**Midasin (MDN1) in Arabidopsis thaliana**

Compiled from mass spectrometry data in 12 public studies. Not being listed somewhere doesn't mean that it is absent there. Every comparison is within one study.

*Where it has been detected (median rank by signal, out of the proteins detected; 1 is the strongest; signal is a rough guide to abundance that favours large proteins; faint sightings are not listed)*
- root: no. 770 of 7100 (2 studies, 440 to 1100)
- cell suspension culture: no. 720 of 4800 (1 study)
- seedling: no. 3000 of 5400 (4 studies, 1600 to 3500)

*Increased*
- phosphate vs phosphate-starved, in Arabidopsis thaliana suspension cell cultures: 2.9× (n=4)
- phosphite vs phosphate-starved, in Arabidopsis thaliana suspension cell cultures: 2× (n=4)
- cold (5 °C, 7 days) at low light vs 20 °C at standard light, both with dexamethasone, in leaves of hydroponically grown Arabidopsis thaliana plants carrying dexamethasone-inducible HvCKX2 (DEX:CKX): 2.7×
- imbibed (48 h) vs freshly harvested seeds, polysomal fraction, in seeds of Arabidopsis thaliana accession Col-0: 9.1× (n=3)

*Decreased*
- Cvi-0 vs Col-0, imbibed seeds, monosomal fraction, in seeds of Arabidopsis thaliana accession Cvi-0 vs seeds of Arabidopsis thaliana accession Col-0: 2.6× (n=3)
- Cvi-0 vs Col-0, imbibed seeds, polysomal fraction, in seeds of Arabidopsis thaliana accession Cvi-0 vs seeds of Arabidopsis thaliana accession Col-0: 4× (n=3)
- nitrogen starvation vs control with nitrogen, in Arabidopsis thaliana Col-0 plants: 2× (n=4)
- carbon starvation vs control with carbon, in atg7 knockout, in Arabidopsis thaliana plants: 5.3× (n=4)
- nitrogen starvation vs control with nitrogen, in atg7 knockout, in Arabidopsis thaliana plants: 14× (n=4)
- carbon starvation vs control with carbon, in atg8 nine-gene mutant, in Arabidopsis thaliana plants: 5.3× (n=4)

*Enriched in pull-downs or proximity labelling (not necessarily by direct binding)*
- CHR4 pull-down vs YFP alone, in GFP-trap pull-downs from nuclei of Arabidopsis thaliana shoot tissue: 44× (n=3)